ATL1 GB1/RHD3-type G domain-containing protein in Gallus gallus

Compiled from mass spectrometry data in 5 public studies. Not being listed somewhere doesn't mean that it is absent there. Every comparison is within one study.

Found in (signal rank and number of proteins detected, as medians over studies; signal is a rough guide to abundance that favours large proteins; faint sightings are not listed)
  brain | no. 1200 of 6300 (1 study)
  chondrogenic micromass culture | no. 1700 of 5900 (1 study)
  embryonic fibroblasts | no. 1200 of 2300 (1 study)
  bursa of Fabricius (Gallus gallus with Reticuloendotheliosis virus) | no. 2500 of 5600 (1 study)

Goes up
  day 15 vs day 1 of chondrogenic culture — chondrogenic micromass cultures from chicken embryonic limb bud chondroprogenitor cells — 2.7x (n=3)
  day 6 vs day 1 of chondrogenic culture — chondrogenic micromass cultures from chicken embryonic limb bud chondroprogenitor cells — 2.4x (n=3)

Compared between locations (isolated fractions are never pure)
  migrasomes (collagen) vs cell body — Gallus gallus embryo cells — 1.4x higher (n=3)